# FYVE-type domain-containing protein (CELE_R11D1.10) in Caenorhabditis elegans

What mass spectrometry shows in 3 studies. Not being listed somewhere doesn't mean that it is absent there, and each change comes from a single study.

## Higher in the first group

  UV-B (60 mJ/cm2, 6 h) vs mock treatment, in whole L1 larvae of Caenorhabditis elegans lin-52(n771) mutants: 3x (n=5)
  adult day 12 vs adult day 2, both control RNAi, in whole adult Caenorhabditis elegans worms fed E. coli HT115: 1.6x (n=5)

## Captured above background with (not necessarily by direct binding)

  DAF-16::TurboID pull-down vs control line pull-down, wild-type background, in streptavidin pull-downs of biotinylated proteins from whole Caenorhabditis elegans animals: quantified only in DAF-16 wild type (n=3)
  DAF-16::TurboID pull-down in daf-2(e1370) vs control line pull-down, in streptavidin pull-downs of biotinylated proteins from whole Caenorhabditis elegans animals: quantified only in DAF-16 daf-2 (n=3)